# Rattus norvegicus Cntn3 Contactin-3

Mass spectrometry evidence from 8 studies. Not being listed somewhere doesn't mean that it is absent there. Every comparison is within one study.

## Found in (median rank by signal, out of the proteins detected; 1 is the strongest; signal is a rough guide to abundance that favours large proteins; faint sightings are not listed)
* lateral septum; no. 1700 of 3800 (1 study)
* hippocampus; no. 3700 of 8500 (2 studies, 2600 to 4700)
* nucleus accumbens; no. 3600 of 5900 (2 studies, 2600 to 4500)
* frontal cortex; no. 3900 of 6700 (1 study)

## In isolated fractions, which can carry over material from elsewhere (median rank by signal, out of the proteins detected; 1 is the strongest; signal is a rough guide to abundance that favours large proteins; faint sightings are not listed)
* cortical neurons, cell surface; no. 160 of 830 (1 study)

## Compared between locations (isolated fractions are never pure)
* nucleus vs total lysate — Rattus norvegicus INS-1E cells — 9.8-fold higher (n=3)